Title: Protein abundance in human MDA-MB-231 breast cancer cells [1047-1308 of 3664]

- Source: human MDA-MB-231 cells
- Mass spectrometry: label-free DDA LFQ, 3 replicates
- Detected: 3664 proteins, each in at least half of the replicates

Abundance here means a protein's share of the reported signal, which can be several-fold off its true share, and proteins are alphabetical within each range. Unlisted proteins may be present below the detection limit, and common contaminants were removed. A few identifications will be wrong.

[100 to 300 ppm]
gene,accession,name
ADK,P55263,Adenosine kinase
ADSL,P30566,Adenylosuccinate lyase
AIMP2,Q13155,Aminoacyl tRNA synthase complex-interacting multifunctional protein 2
ALDH2,P05091,"Aldehyde dehydrogenase, mitochondrial"
API5,Q9BZZ5,Apoptosis inhibitor 5
ATXN2L,Q8WWM7,Ataxin-2-like protein
BOLA2,Q9H3K6,BolA-like protein 2
CTSZ,Q9UBR2,Cathepsin Z
DDX39A,O00148,ATP-dependent RNA helicase DDX39A
DECR1,Q16698,"2,4-dienoyl-CoA reductase [(3E)-enoyl-CoA-producing], mitochondrial"
EBP,Q15125,"3-beta-hydroxysteroid-Delta(8),Delta(7)-isomerase"
EIF5,P55010,Eukaryotic translation initiation factor 5
ELOB,Q15370,Elongin-B
EMC1,Q8N766,ER membrane protein complex subunit 1
EMD,P50402,Emerin
EPHX1,P07099,Epoxide hydrolase 1
EWSR1,Q01844,RNA-binding protein EWS
EXOSC10,Q01780,Exosome complex component 10
G3BP2,Q9UN86,Ras GTPase-activating protein-binding protein 2
GLOD4,Q9HC38,Glyoxalase domain-containing protein 4
GMFB,P60983,Glia maturation factor beta
GRSF1,Q12849,G-rich sequence factor 1
LRPAP1,P30533,Alpha-2-macroglobulin receptor-associated protein
MCTS1,Q9ULC4,Malignant T-cell-amplified sequence 1
METAP2,P50579,Methionine aminopeptidase 2
MSH6,P52701,DNA mismatch repair protein Msh6
MYL1/MYL3,P05976,"Myosin light chain 1/3, skeletal muscle isoform"
NCBP1,Q09161,Nuclear cap-binding protein subunit 1
NMT1,P30419,Glycylpeptide N-tetradecanoyltransferase 1
NUDT21,O43809,Cleavage and polyadenylation specificity factor subunit 5
OPA1,O60313,"Dynamin-like GTPase OPA1, mitochondrial"
OXSR1,O95747,Serine/threonine-protein kinase OSR1
PFAS,O15067,Phosphoribosylformylglycinamidine synthase
PLOD3,O60568,Multifunctional procollagen lysine hydroxylase and glycosyltransferase LH3
PRKAR2A,P13861,cAMP-dependent protein kinase type II-alpha regulatory subunit
PRKCA,P17252,Protein kinase C alpha type
TIMM44,O43615,Mitochondrial import inner membrane translocase subunit TIM44
TIMM50,Q3ZCQ8,Mitochondrial import inner membrane translocase subunit TIM50
TWF1,Q12792,Twinfilin-1
TYMS,P04818,Thymidylate synthase
ZMPSTE24,O75844,CAAX prenyl protease 1 homolog

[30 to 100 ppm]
symbol,accession,name
ACTL6A,O96019,Actin-like protein 6A
ADAM9,Q13443,Disintegrin and metalloproteinase domain-containing protein 9
AFG3L2,Q9Y4W6,Mitochondrial inner membrane m-AAA protease component AFG3L2
AKR7A2,O43488,Aflatoxin B1 aldehyde reductase member 2
ALDH1B1,P30837,"Aldehyde dehydrogenase X, mitochondrial"
ALDOC,P09972,Fructose-bisphosphate aldolase C
ANP32E,Q9BTT0,Acidic leucine-rich nuclear phosphoprotein 32 family member E
AP1G1,O43747,AP-1 complex subunit gamma-1
ARHGAP1,Q07960,Rho GTPase-activating protein 1
ARHGAP29,Q52LW3,Rho GTPase-activating protein 29
ARHGDIB,P52566,Rho GDP-dissociation inhibitor 2
ARPC1A,Q92747,Actin-related protein 2/3 complex subunit 1A
ARPC5,O15511,Actin-related protein 2/3 complex subunit 5
ASPH,Q12797,Aspartyl/asparaginyl beta-hydroxylase
ATP2B1,P20020,Plasma membrane calcium-transporting ATPase 1
AXL,P30530,Tyrosine-protein kinase receptor UFO
BAG3,O95817,BAG family molecular chaperone regulator 3
BLVRA,P53004,Biliverdin reductase A
BLVRB,P30043,Flavin reductase (NADPH)
CCDC124,Q96CT7,Coiled-coil domain-containing protein 124
CCDC47,Q96A33,PAT complex subunit CCDC47
CCN1,O00622,CCN family member 1
CD55,P08174,Complement decay-accelerating factor
CD9,P21926,CD9 antigen
CDA,P32320,Cytidine deaminase
CHMP4B,Q9H444,Charged multivesicular body protein 4b
CKB,P12277,Creatine kinase B-type
CLPTM1,O96005,Putative lipid scramblase CLPTM1
CNPY2,Q9Y2B0,Protein canopy homolog 2
COPS3,Q9UNS2,COP9 signalosome complex subunit 3
CPD,O75976,Carboxypeptidase D
CPSF6,Q16630,Cleavage and polyadenylation specificity factor subunit 6
CPT1A,P50416,"Carnitine O-palmitoyltransferase 1, liver isoform"
CRK,P46108,Adapter molecule crk
CUTA,O60888,Protein CutA
CYFIP1,Q7L576,Cytoplasmic FMR1-interacting protein 1
DBI,P07108,Acyl-CoA-binding protein
DBN1,Q16643,Drebrin
DDAH2,O95865,Putative hydrolase DDAH2
DDX18,Q9NVP1,ATP-dependent RNA helicase DDX18
DHX30,Q7L2E3,ATP-dependent RNA helicase DHX30
DNAJC8,O75937,DnaJ homolog subfamily C member 8
DYNLL2,Q96FJ2,"Dynein light chain 2, cytoplasmic"
DYNLRB1/DYNLRB2,Q9NP97,Dynein light chain roadblock-type 1
EBNA1BP2,Q99848,Probable rRNA-processing protein EBP2
ECE1,P42892,Endothelin-converting enzyme 1
ECI2,O75521,Enoyl-CoA delta isomerase 2
EHD4,Q9H223,EH domain-containing protein 4
EIF3K,Q9UBQ5,Eukaryotic translation initiation factor 3 subunit K
EIF4E,P06730,Eukaryotic translation initiation factor 4E
ELAC2,Q9BQ52,Zinc phosphodiesterase ELAC protein 2
ERLIN1,O75477,Erlin-1
ETFB,P38117,Electron transfer flavoprotein subunit beta
FAM3C,Q92520,Protein FAM3C
FAM50A,Q14320,Protein FAM50A
FARSB,Q9NSD9,Phenylalanine--tRNA ligase beta subunit
FLOT1,O75955,Flotillin-1
GALK1,P51570,Galactokinase
GET3,O43681,ATPase GET3
GIPC1,O14908,PDZ domain-containing protein GIPC1
GLG1,Q92896,Golgi apparatus protein 1
GNAS,P63092,Guanine nucleotide-binding protein G(s) subunit alpha isoforms short
GNG12,Q9UBI6,Guanine nucleotide-binding protein G(I)/G(S)/G(O) subunit gamma-12
GOLGB1,Q14789,Golgin subfamily B member 1
GRB2,P62993,Growth factor receptor-bound protein 2
GSR,P00390,"Glutathione reductase, mitochondrial"
GSTK1,Q9Y2Q3,Glutathione S-transferase kappa 1
H1-0,P07305,Histone H1.0
H2AC6/H2AC25/H2AC4,Q93077,Histone H2A type 1-C
HEATR1,Q9H583,HEAT repeat-containing protein 1
HEBP1,Q9NRV9,Heme-binding protein 1
HEXB,P07686,Beta-hexosaminidase subunit beta
HLA-C,P10321,"HLA class I histocompatibility antigen, C alpha chain"
HM13,Q8TCT9,Signal peptide peptidase
HNRNPH2,P55795,Heterogeneous nuclear ribonucleoprotein H2
HP1BP3,Q5SSJ5,Heterochromatin protein 1-binding protein 3
HSD17B11,Q8NBQ5,Estradiol 17-beta-dehydrogenase 11
HSDL2,Q6YN16,Hydroxysteroid dehydrogenase-like protein 2
IDH2,P48735,"Isocitrate dehydrogenase [NADP], mitochondrial"
IFI16,Q16666,Gamma-interferon-inducible protein 16
IGF2R,P11717,Cation-independent mannose-6-phosphate receptor
ILK,Q13418,Scaffold protein ILK
IPO4,Q8TEX9,Importin-4
IPO9,Q96P70,Importin-9
ISG15,P05161,Ubiquitin-like protein ISG15
LBR,Q14739,Delta(14)-sterol reductase LBR
LMO7,Q8WWI1,LIM domain only protein 7
LSM8,O95777,U6 snRNA-associated Sm-like protein LSm8
MAGED2,Q9UNF1,Melanoma-associated antigen D2
MANF,P55145,Mesencephalic astrocyte-derived neurotrophic factor
MAVS,Q7Z434,Mitochondrial antiviral-signaling protein
MBNL1,Q9NR56,Muscleblind-like protein 1
MLEC,Q14165,Malectin
MOGS,Q13724,Mannosyl-oligosaccharide glucosidase
MPRIP,Q6WCQ1,Myosin phosphatase Rho-interacting protein
MRE11,P49959,Double-strand break repair protein MRE11
MRPL13,Q9BYD1,Large ribosomal subunit protein uL13m
MSH2,P43246,DNA mismatch repair protein Msh2
MTCH1,Q9NZJ7,Mitochondrial carrier homolog 1
MYH14,Q7Z406,Myosin-14
NAA10,P41227,N-alpha-acetyltransferase 10
NDUFS1,P28331,"NADH-ubiquinone oxidoreductase 75 kDa subunit, mitochondrial"
NDUFV1,P49821,"NADH dehydrogenase [ubiquinone] flavoprotein 1, mitochondrial"
NHERF1,O14745,Na(+)/H(+) exchange regulatory cofactor NHE-RF1
NHERF2,Q15599,Na(+)/H(+) exchange regulatory cofactor NHE-RF2
NIT2,Q9NQR4,Omega-amidase NIT2
NPLOC4,Q8TAT6,Nuclear protein localization protein 4 homolog
NSF,P46459,Vesicle-fusing ATPase
NUCB1,Q02818,Nucleobindin-1
NUCKS1,Q9H1E3,Nuclear ubiquitous casein and cyclin-dependent kinase substrate 1
NUDT5,Q9UKK9,ADP-sugar pyrophosphatase
NUFIP2,Q7Z417,FMR1-interacting protein NUFIP2
NUP133,Q8WUM0,Nuclear pore complex protein Nup133
NUP205,Q92621,Nuclear pore complex protein Nup205
NUP214,P35658,Nuclear pore complex protein Nup214
NUP50,Q9UKX7,Nuclear pore complex protein Nup50
NUP98,P52948,Nuclear pore complex protein Nup98-Nup96
PABPN1,Q86U42,Polyadenylate-binding protein 2
PACSIN2,Q9UNF0,Protein kinase C and casein kinase substrate in neurons protein 2
PALM2AKAP2,Q9Y2D5,PALM2-AKAP2 fusion protein
PAWR,Q96IZ0,PRKC apoptosis WT1 regulator protein
PCNP,Q8WW12,PEST proteolytic signal-containing nuclear protein
PCYOX1,Q9UHG3,Prenylcysteine oxidase 1
PDE12,Q6L8Q7,"2',5'-phosphodiesterase 12"
PDS5A,Q29RF7,Sister chromatid cohesion protein PDS5 homolog A
PDXK,O00764,Pyridoxal kinase
PES1,O00541,Pescadillo homolog
PFDN1,O60925,Prefoldin subunit 1
PGRMC1,O00264,Membrane-associated progesterone receptor component 1
PHPT1,Q9NRX4,14 kDa phosphohistidine phosphatase
PICALM,Q13492,Phosphatidylinositol-binding clathrin assembly protein
PIN1,Q13526,Peptidyl-prolyl cis-trans isomerase NIMA-interacting 1
PITPNB,P48739,Phosphatidylinositol transfer protein beta isoform
PLAA,Q9Y263,Phospholipase A-2-activating protein
PLOD1,Q02809,"Procollagen-lysine,2-oxoglutarate 5-dioxygenase 1"
PNP,P00491,Purine nucleoside phosphorylase
POFUT1,Q9H488,GDP-fucose protein O-fucosyltransferase 1
POLR2B,P30876,DNA-directed RNA polymerase II subunit RPB2
POR,P16435,NADPH--cytochrome P450 reductase
PPP2CA/PPP2CB,P67775,Serine/threonine-protein phosphatase 2A catalytic subunit alpha isoform
PPP6R2,O75170,Serine/threonine-protein phosphatase 6 regulatory subunit 2
PPP6R3,Q5H9R7,Serine/threonine-protein phosphatase 6 regulatory subunit 3
PREP,P48147,Prolyl endopeptidase
PRMT5,O14744,Protein arginine N-methyltransferase 5
PRPF4,O43172,U4/U6 small nuclear ribonucleoprotein Prp4
PSMA3,P25788,Proteasome subunit alpha type-3
PSMD14,O00487,26S proteasome non-ATPase regulatory subunit 14
PTGR1,Q14914,Prostaglandin reductase 1
PTPN11,Q06124,Tyrosine-protein phosphatase non-receptor type 11
RAB10,P61026,Ras-related protein Rab-10
RAB18,Q9NP72,Ras-related protein Rab-18
RAB1A,P62820,Ras-related protein Rab-1A
RAB21,Q9UL25,Ras-related protein Rab-21
RABGGTA,Q92696,Geranylgeranyl transferase type-2 subunit alpha
RAC2,P15153,Ras-related C3 botulinum toxin substrate 2
RAP1GDS1,P52306,Rap1 GTPase-GDP dissociation stimulator 1
RHOG,P84095,Rho-related GTP-binding protein RhoG
SAE1,Q9UBE0,SUMO-activating enzyme subunit 1
SART1,O43290,U4/U6.U5 tri-snRNP-associated protein 1
SART3,Q15020,"Spliceosome associated factor 3, U4/U6 recycling protein"
SCFD1,Q8WVM8,Sec1 family domain-containing protein 1
SCRN1,Q12765,Secernin-1
SDCBP,O00560,Syntenin-1
SDHB,P21912,"Succinate dehydrogenase [ubiquinone] iron-sulfur subunit, mitochondrial"
SEC61A1,P61619,Protein transport protein Sec61 subunit alpha isoform 1
SF3B5,Q9BWJ5,Splicing factor 3B subunit 5
SGTA,O43765,Small glutamine-rich tetratricopeptide repeat-containing protein alpha
SH3GLB1,Q9Y371,Endophilin-B1
SLC16A3,O15427,Monocarboxylate transporter 4
SLC25A11,Q02978,Mitochondrial 2-oxoglutarate/malate carrier protein
SLC25A13,Q9UJS0,"Electrogenic aspartate/glutamate antiporter SLC25A13, mitochondrial"
SLIRP,Q9GZT3,"SRA stem-loop-interacting RNA-binding protein, mitochondrial"
SLK,Q9H2G2,STE20-like serine/threonine-protein kinase
SNRNP40,Q96DI7,U5 small nuclear ribonucleoprotein 40 kDa protein
SNRPA1,P09661,U2 small nuclear ribonucleoprotein A'
SNW1,Q13573,SNW domain-containing protein 1
SNX3,O60493,Sorting nexin-3
SPTLC1,O15269,Serine palmitoyltransferase 1
SQOR,Q9Y6N5,"Sulfide:quinone oxidoreductase, mitochondrial"
SRI,P30626,Sorcin
SRP54,P61011,Signal recognition particle subunit SRP54
SRSF10,O75494,Serine/arginine-rich splicing factor 10
SRSF4,Q08170,Serine/arginine-rich splicing factor 4
STAT3,P40763,Signal transducer and activator of transcription 3
STT3A,P46977,Dolichyl-diphosphooligosaccharide--protein glycosyltransferase subunit STT3A
SUMO1,P63165,Small ubiquitin-related modifier 1
SUPT5H,O00267,Transcription elongation factor SPT5
SURF4,O15260,Surfeit locus protein 4
TBL2,Q9Y4P3,Transducin beta-like protein 2
TBL3,Q12788,Transducin beta-like protein 3
TCERG1,O14776,Transcription elongation regulator 1
TEP1,Q99973,Telomerase protein component 1
TFG,Q92734,Protein TFG
THOP1,P52888,Thimet oligopeptidase
TIMM9,Q9Y5J7,Mitochondrial import inner membrane translocase subunit Tim9
TK1,P04183,"Thymidine kinase, cytosolic"
TM9SF2,Q99805,Transmembrane 9 superfamily member 2
TMCO1,Q9UM00,Calcium load-activated calcium channel
TMED2,Q15363,Transmembrane emp24 domain-containing protein 2
TNKS1BP1,Q9C0C2,182 kDa tankyrase-1-binding protein
TRIP10,Q15642,Cdc42-interacting protein 4
TRIR,Q9BQ61,Telomerase RNA component interacting RNase
TTLL12,Q14166,Tubulin--tyrosine ligase-like protein 12
U2SURP,O15042,U2 snRNP-associated SURP motif-containing protein
UACA,Q9BZF9,Uveal autoantigen with coiled-coil domains and ankyrin repeats
UBA2,Q9UBT2,SUMO-activating enzyme subunit 2
UBE2C,O00762,Ubiquitin-conjugating enzyme E2 C
UGP2,Q16851,UTP--glucose-1-phosphate uridylyltransferase
UHRF1,Q96T88,E3 ubiquitin-protein ligase UHRF1
UQCRFS1/UQCRFS1P1,P47985,"Cytochrome b-c1 complex subunit Rieske, mitochondrial"
UROD,P06132,Uroporphyrinogen decarboxylase
USP7,Q93009,Ubiquitin carboxyl-terminal hydrolase 7
UTRN,P46939,Utrophin
VAMP3,Q15836,Vesicle-associated membrane protein 3
VAPB,O95292,Vesicle-associated membrane protein-associated protein B/C
VPS29,Q9UBQ0,Vacuolar protein sorting-associated protein 29
WDR12,Q9GZL7,Ribosome biogenesis protein WDR12
WDR43,Q15061,WD repeat-containing protein 43
YBX3,P16989,Y-box-binding protein 3
ZC3HAV1,Q7Z2W4,Zinc finger CCCH-type antiviral protein 1
ZFR,Q96KR1,Zinc finger RNA-binding protein